# MARS1 – Methionine--tRNA ligase, cytoplasmic, Homo sapiens [P56192] (entries 1 to 271 of 1087)

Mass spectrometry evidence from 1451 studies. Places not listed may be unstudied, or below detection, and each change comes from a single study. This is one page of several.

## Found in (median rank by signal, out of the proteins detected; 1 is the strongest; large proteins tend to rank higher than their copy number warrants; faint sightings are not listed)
prostate tumor orthograft (Homo sapiens with Mus musculus) [#58 of 3000 (1 study)]
NCI-H929 cells [#160 of 8500 (1 study)]
Hep3B2.1-7 cells [#160 of 6600 (1 study)]
urothelial tumor cells [#140 of 3700 (1 study)]
UPMM2 cells [#130 of 3000 (1 study)]
urothelial tumoroids [#170 of 3800 (1 study)]
SW1710 cells [#140 of 2500 (1 study)]
UPMM3 cells [#150 of 3200 (1 study)]
NCI-H660 cells [#260 of 9500 (1 study)]
UPMD2 cells [#150 of 3200 (1 study)]
prostate cancer organoids [#230 of 7100 (1 study)]
cultured cancer cells [#250 of 8300 (1 study)]
mammary epithelial and breast cancer cell lines [#180 of 4300 (1 study)]
PSN1 cells [#280 of 8900 (1 study)]
RC-K8 cells [#260 of 7800 (1 study)]
NCI-H1568 cells [#260 of 7200 (1 study)]
OCI-Ly1 cells [#270 of 7900 (1 study)]
testis [#210 of 3900 (2 studies, 170 to 250)]
1321N1 cells [#350 of 11000 (1 study)]
JJN-3 cells [#310 of 8400 (1 study)]
SNU-C5 cells (Homo sapiens with Escherichia coli) [#320 of 9100 (1 study)]
A549-hACE2 cells (Homo sapiens with Severe acute respiratory syndrome coronavirus 2) [#280 of 6700 (1 study)]
cultured breast cell line [#290 of 6900 (1 study)]
A549-hACE2 cells [#280 of 6700 (1 study)]
MDA-MB-468 cells [#260 of 5600 (5 studies, 100 to 350)]
GSC456 glioblastoma stem cells [#290 of 7000 (1 study)]
osteosarcoma cells [#290 of 7100 (1 study)]
HLE-B3 cells [#240 of 4600 (1 study)]
lymphoblastoid cells [#210 of 3600 (2 studies, 190 to 240)]
giant cell tumor of bone cells [#300 of 7000 (1 study)]
stem cell-derived cerebral organoids [#270 of 5600 (1 study)]
TT cells [#330 of 8100 (1 study)]
retinal pigment epithelium [#310 of 7100 (1 study)]
SNU-C5 cells [#330 of 8000 (1 study)]
LM2 cells [#320 of 7400 (1 study)]
SW1463 cells [#350 of 8600 (1 study)]
Patu-T cells [#200 of 2800 (1 study)]
293T cells (Homo sapiens with Severe acute respiratory syndrome coronavirus 2) [#330 of 7600 (1 study)]
Flp-In T-REx 293 cells [#350 of 8300 (1 study)]
iPS cells [#220 of 3400 (5 studies, 180 to 340)]
JeKo-1 cells [#290 of 5500 (1 study)]
QBI-293 cells [#330 of 7000 (1 study)]
HEL92.1.7 cells [#300 of 5800 (1 study)]
SNU-423 cells [#320 of 6600 (1 study)]
SCC13 cells [#260 of 4400 (1 study)]
COR-L24 cells [#370 of 8500 (1 study)]
TIG-3 cells [#330 of 6700 (1 study)]
Huh7 cells (Homo sapiens with SARS coronavirus) [#320 of 6500 (1 study)]
Ewing sarcoma xenograft tumors (Homo sapiens with Mus musculus) [#300 of 5600 (1 study)]
A673 cells [#310 of 5900 (2 studies, 250 to 380)]
A1847 cells [#270 of 4400 (1 study)]
293T cells [#300 of 5400 (2 studies, 280 to 320)]
H4 neuroglioma cells [#240 of 3500 (1 study)]
endothelial colony forming cells [#380 of 8300 (1 study)]
SW480 and SW620 cells [#260 of 3700 (1 study)]
bladder cancer cell lines [#300 of 4900 (1 study)]
lung microvascular endothelial cells [#290 of 4600 (1 study)]
UM-UC-3 cells [#280 of 4100 (2 studies, 150 to 400)]
RPMI-8226 cells [#300 of 4900 (3 studies, 300 to 520)]
iPSC-derived neural cells [#400 of 8300 (1 study)]
HUVEC-CS cells [#340 of 5900 (1 study)]
cervical squamous cell carcinoma cells [#350 of 6300 (1 study)]
MEL202 R625G-DEG cells [#390 of 7900 (1 study)]
MKL-1 cells (Homo sapiens with Merkel cell polyomavirus) [#280 of 3900 (1 study)]
A549 cells (Homo sapiens with Simian adenovirus Y25 with Severe acute respiratory syndrome coronavirus 2) [#360 of 6400 (1 study)]
Ewing sarcoma cells [#380 of 7300 (1 study)]
OMM2.5 cells [#260 of 3400 (1 study)]
patient-derived tumoroids [#370 of 6600 (1 study)]
HEL cells [#340 of 5500 (1 study)]
induced pluripotent stem cells [#380 of 7000 (20 studies, middle half 330 to 490)]
LPS141 cells [#370 of 6600 (1 study)]
ML-2 cells [#350 of 5800 (1 study)]
Panc 10.05 cells [#340 of 5500 (1 study)]
pancreatic stellate cells [#300 of 4200 (1 study)]
HEK293 Flp-In cells [#420 of 8400 (1 study)]
WM239A cells [#390 of 7200 (1 study)]
WaGa cells (Homo sapiens with Merkel cell polyomavirus) [#300 of 4200 (1 study)]
GAMG cells [#390 of 7000 (2 studies, 350 to 430)]
92-1 cells [#250 of 2900 (1 study)]
KCNR cells [#440 of 8700 (1 study)]
D283 Med cells [#460 of 9600 (1 study)]
RERF-LC-KJ cells [#270 of 3300 (1 study)]
TEX cells [#390 of 6800 (1 study)]
lymphoma cell lines [#450 of 9100 (1 study)]
Expi293F cells [#280 of 3400 (1 study)]
fibroblasts (Homo sapiens with human cytomegalovirus) [#390 of 6600 (1 study)]
SK-MEL-2 cells [#390 of 6600 (1 study)]
iPSC-derived neuronal cells [#420 of 7600 (1 study)]
MCF7 and T47D cells [#410 of 7400 (1 study)]
PLB-985 cells [#370 of 5900 (1 study)]
KBM-7 cells [#420 of 7500 (1 study)]
MKN cells [#230 of 2200 (1 study)]
1BR3-hTERT cells [#420 of 7400 (1 study)]
internal thoracic artery endothelial cells [#270 of 3000 (1 study)]
A549 cells (Homo sapiens with Influenza B virus) [#360 of 5300 (1 study)]
LUHMES cells [#340 of 4700 (2 studies, 320 to 350)]
Flp-In 293 cells [#430 of 7700 (1 study)]
dermal microvascular endothelial cells [#410 of 6700 (2 studies, 280 to 540)]
UT-7 cells [#380 of 5900 (1 study)]
LP-1 cells [#450 of 8100 (1 study)]
kidney tubular epithelial cells [#480 of 9200 (1 study)]
LS180 cells [#530 of 11000 (1 study)]
HEK293T cells (Homo sapiens with Severe acute respiratory syndrome coronavirus 2) [#370 of 5200 (1 study)]
Mast97 cells [#480 of 8700 (1 study)]
pericytes [#410 of 6500 (1 study)]
HepAD38 cells [#340 of 4400 (1 study)]
KM12L4a cells [#380 of 5600 (1 study)]
lentoid bodies [#480 of 8700 (1 study)]
T-REx-293 cells [#430 of 7100 (2 studies, 280 to 580)]
SET-2 cells [#400 of 5900 (1 study)]
THP-1 macrophages (Homo sapiens with Vaccinia virus) [#440 of 7200 (1 study)]
SD-1 cells [#390 of 5700 (1 study)]
RS4;11 cells [#400 of 5800 (1 study)]
MRC-5 cells (Homo sapiens with Simian adenovirus Y25 with Severe acute respiratory syndrome coronavirus 2) [#400 of 5900 (1 study)]
H1688 cells [#240 of 2200 (1 study)]
LM3 cells [#380 of 5300 (1 study)]
OPM-2 cells [#480 of 8100 (1 study)]
placenta barrier model [#440 of 7000 (1 study)]
HCCLM3 cells [#400 of 5800 (1 study)]
MEG-01 cells [#450 of 7300 (2 studies, 420 to 490)]
embryonic stem cells [#450 of 7100 (6 studies, 270 to 790)]
NB4 cells [#370 of 4900 (2 studies, 370 to 380)]
iPSC-derived myoblasts [#400 of 5700 (1 study)]
DKFZ-BT40 cells [#400 of 5600 (1 study)]
iPSC-derived cardiomyocyte differentiation culture [#360 of 4400 (1 study)]
liver sinusoidal endothelial cells [#440 of 6800 (1 study)]
EOL-1 cells [#410 of 5900 (1 study)]
ovarian clear cell carcinoma cells [#420 of 6100 (1 study)]
CHME3 cells [#340 of 3800 (1 study)]
brain endothelial cells [#500 of 8500 (1 study)]
PC-3 cells [#420 of 5800 (10 studies, middle half 350 to 450)]
H4 cells [#390 of 5100 (1 study)]
OCI-AML2 cells [#400 of 5200 (2 studies, 300 to 490)]
DKFZ-BT66 cells [#420 of 5700 (1 study)]
OCI-AML5 cells [#420 of 5900 (1 study)]
LNCaP cells [#390 of 5000 (8 studies, middle half 240 to 560)]
SW1990 cells [#460 of 7000 (1 study)]
GP2d cells [#440 of 6200 (1 study)]
gastric cancer cell lines [#480 of 7500 (1 study)]
HFFF-TERT fibroblasts (Homo sapiens with Human betaherpesvirus 5) [#470 of 7000 (2 studies, 430 to 510)]
H1299 cells [#480 of 7300 (3 studies, 420 to 500)]
Huh7 cells [#470 of 6900 (13 studies, middle half 360 to 630)]
NCI-H23 cells [#420 of 5400 (2 studies, 340 to 490)]
BxPC-3 cells [#330 of 3300 (3 studies, 320 to 650)]
Kasumi-1 cells [#380 of 4500 (3 studies, 250 to 470)]
fibroblasts (Homo sapiens with Murine respirovirus) [#480 of 7300 (1 study)]
MAST109 cells [#530 of 8700 (1 study)]
HL-60 cells [#380 of 4600 (6 studies, 170 to 1000)]
K562 cells [#440 of 5800 (23 studies, middle half 250 to 500)]
kidney endothelial cells [#520 of 8500 (1 study)]
PL-21 cells [#440 of 5700 (1 study)]
HAP1 cells [#480 of 7000 (12 studies, middle half 370 to 540)]
NB1 cells [#530 of 8300 (2 studies, 500 to 560)]
ME-1 cells [#440 of 5800 (1 study)]
HaCaT cells (Homo sapiens with Human alphaherpesvirus 1) [#440 of 5800 (1 study)]
SK-MEL-28 cells [#490 of 7000 (2 studies, 380 to 600)]
PC-3 and PC-3M cells [#300 of 2600 (1 study)]
Huh7 cells (Homo sapiens with MERS coronavirus) [#490 of 6900 (1 study)]
lung endothelial cells [#550 of 8500 (1 study)]
low-grade serous ovarian cancer cells [#350 of 3400 (1 study)]
HEK293 cells [#440 of 5400 (53 studies, middle half 320 to 580)]
HT-1080 cells [#420 of 5000 (5 studies, 300 to 900)]
SK-N-BE(2) cells [#480 of 6600 (2 studies, 460 to 510)]
MM.1S cells [#450 of 5600 (8 studies, middle half 280 to 610)]
C-28/I2 cells [#370 of 3800 (1 study)]
iPSC-derived endothelial cells [#490 of 6700 (1 study)]
Panc-1 cells [#450 of 5600 (8 studies, middle half 420 to 610)]
HFFF2 cells (Homo sapiens with Human betaherpesvirus 5) [#500 of 6800 (1 study)]
LNCaP AI cells [#500 of 6700 (1 study)]
liver endothelial cells [#560 of 8400 (1 study)]
SK-N-BE(2) cells (Homo sapiens with Human alphaherpesvirus 3) [#460 of 5600 (1 study)]
SH-SY5Y cells [#520 of 7100 (16 studies, middle half 470 to 820)]
Ramos cells [#420 of 4500 (5 studies, 270 to 490)]
NBL-S cells [#390 of 3900 (1 study)]
differentiated neural progenitor cells [#480 of 5900 (1 study)]
NLF cells [#380 of 3600 (1 study)]
OECM-1 cells [#510 of 6700 (1 study)]
pluripotent stem cells [#470 of 5600 (1 study)]
HEK293T cells [#460 of 5200 (47 studies, middle half 340 to 560)]
RMG-1 cells [#320 of 2500 (1 study)]
U1 cells (Homo sapiens with Human immunodeficiency virus 1) [#510 of 6400 (1 study)]
MNT-1 cells [#490 of 5800 (2 studies, 300 to 670)]
iPSC-derived neurons [#530 of 6800 (6 studies, 310 to 800)]
NCI-H2030 cells [#480 of 5600 (2 studies, 360 to 600)]
VM-Cub-1 cells [#320 of 2400 (1 study)]
BT12 cells [#320 of 2400 (1 study)]
Huh7 cells (Homo sapiens with Severe acute respiratory syndrome coronavirus 2) [#500 of 5900 (2 studies, 280 to 720)]
embryoid bodies [#560 of 7200 (1 study)]
Tig120 fibroblasts [#380 of 3500 (1 study)]
blood outgrowth endothelial cells [#600 of 8300 (1 study)]
UMRC-2 cells [#320 of 2400 (1 study)]
K029A cells [#530 of 6600 (1 study)]
Mono-Mac-6 cells [#510 of 6000 (1 study)]
MDA-MB-231-LM2 cells [#490 of 5600 (1 study)]
N/TERT keratinocytes [#450 of 4700 (1 study)]
osteoblasts [#560 of 7100 (1 study)]
H9 embryonic stem cells [#450 of 4600 (1 study)]
hTERT RPE-1 cells [#560 of 7100 (3 studies, 390 to 750)]
HD-MB03 cells [#440 of 4300 (2 studies, 260 to 620)]
cardiac endothelial cells [#620 of 8400 (1 study)]
MM6 cells [#520 of 5900 (1 study)]
A375 cells [#510 of 5600 (16 studies, middle half 410 to 660)]
Jurkat cells [#510 of 5600 (19 studies, middle half 420 to 680)]
aortic endothelial cells [#530 of 6100 (2 studies, 520 to 550)]
SK-MEL-239 cells [#470 of 4700 (1 study)]
MRC-5 cells [#470 of 4700 (2 studies, 410 to 530)]
iPSC-derived cardiac cells [#570 of 6800 (1 study)]
DU145 cells [#550 of 6200 (2 studies, 260 to 830)]
bone marrow plasma cells [#490 of 4900 (2 studies, 440 to 540)]
Calu-3 cells (Homo sapiens with Severe acute respiratory syndrome coronavirus 2) [#600 of 7400 (4 studies, 480 to 750)]
iPSC-derived cortical neurons [#510 of 5500 (2 studies, 330 to 690)]
Caco-2 cells (Homo sapiens with Severe acute respiratory syndrome coronavirus 2) [#500 of 5100 (4 studies, 450 to 510)]
T-ALL cells [#490 of 4800 (2 studies, 440 to 530)]
RKO cells [#510 of 5200 (9 studies, middle half 380 to 540)]
PEER cells [#410 of 3400 (1 study)]
SIG-M5 cells [#540 of 5800 (1 study)]
CD34+ hematopoietic stem/progenitor cells [#600 of 7000 (1 study)]
KYSE-270 cells [#650 of 8300 (1 study)]
SUM159PT cells [#540 of 5600 (5 studies, 410 to 1000)]
H441 cells [#620 of 7600 (3 studies, 470 to 1300)]
brain microvascular endothelial cells [#550 of 5900 (2 studies, 540 to 570)]
OVCAR-3 cells [#620 of 7300 (3 studies, 440 to 2100)]
A2780 cells [#560 of 6100 (4 studies, 280 to 820)]
BT-20 cells [#560 of 6000 (2 studies, 550 to 570)]
enteroids [#570 of 6300 (1 study)]
DLD-1 cells [#450 of 3800 (9 studies, middle half 380 to 550)]
LNCaP-abl cells [#310 of 1900 (1 study)]
HFF-1 cells (Homo sapiens with Human betaherpesvirus 5) [#520 of 5100 (1 study)]
Merkel cell carcinoma xenograft tumor (Homo sapiens with Mus musculus) [#750 of 11000 (1 study)]
U-87 MG cells [#520 of 5200 (4 studies, 370 to 1200)]
T47D cells [#480 of 4300 (8 studies, middle half 430 to 510)]
SaOS-2 cells [#540 of 5400 (2 studies, 250 to 820)]
OVCAR-8 cells [#570 of 6000 (3 studies, 260 to 630)]
bone marrow mesenchymal stem cells [#540 of 5500 (2 studies, 530 to 560)]
HepG2 cells [#560 of 5800 (21 studies, middle half 400 to 710)]
neural stem cells [#670 of 8400 (2 studies, 410 to 940)]
AC16 cells (Homo sapiens with Severe acute respiratory syndrome coronavirus 2) [#480 of 4400 (1 study)]
myospheres [#360 of 2500 (1 study)]
renal proximal tubular epithelial cells (Homo sapiens with BK polyomavirus) [#640 of 7500 (1 study)]
stem cell-derived cardiomyocyte aggregates [#470 of 4000 (1 study)]
Hs 578T cells [#560 of 5600 (2 studies, 380 to 730)]
pancreatic islets [#510 of 4700 (3 studies, 350 to 790)]
organotypic epidermis [#610 of 6700 (1 study)]
CHLA-266 cells [#390 of 2700 (1 study)]
P12-ICHIKAWA cells [#430 of 3300 (1 study)]
SK-MEL-147 cells [#670 of 8000 (1 study)]
A375R cells [#560 of 5600 (1 study)]
MOLT-16 cells [#440 of 3400 (1 study)]
cortical organoids [#520 of 4800 (5 studies, 340 to 690)]
A549-ACE2 cells (Homo sapiens with Severe acute respiratory syndrome coronavirus 2) [#570 of 5700 (3 studies, 430 to 760)]
nasal epithelium ALI culture [#500 of 4300 (1 study)]
A549-ACE2 cells [#570 of 5700 (3 studies, 440 to 740)]
ERα-CALUX cells [#520 of 4700 (1 study)]
renal proximal tubular epithelial cells [#660 of 7500 (1 study)]
mesangial cells [#630 of 6800 (1 study)]
U937 cells [#560 of 5400 (6 studies, 290 to 950)]
SEM cells [#690 of 8100 (1 study)]
nasal epithelium ALI culture (Homo sapiens with Severe acute respiratory syndrome coronavirus 2) [#500 of 4300 (1 study)]
ACH-3P cells [#390 of 2600 (1 study)]
MOLT-4 cells [#580 of 5600 (2 studies, 550 to 610)]
cholangiocytes [#670 of 7500 (1 study)]
BE(2)-C cells [#570 of 5400 (2 studies, 550 to 600)]
HUVEC [#600 of 6000 (7 studies, 390 to 680)]
A549 cells [#610 of 6200 (32 studies, middle half 460 to 700)]
urothelial cells [#670 of 7500 (1 study)]
Huh1 cells [#600 of 5900 (2 studies, 270 to 920)]
SQ20B cells [#440 of 3200 (1 study)]
Ishikawa cells [#570 of 5400 (2 studies, 400 to 740)]
meibomian gland carcinoma cells [#480 of 3800 (1 study)]
OSU-CLL cells [#230 of 840 (1 study)]
hCMEC/D3 cells [#580 of 5500 (2 studies, 560 to 610)]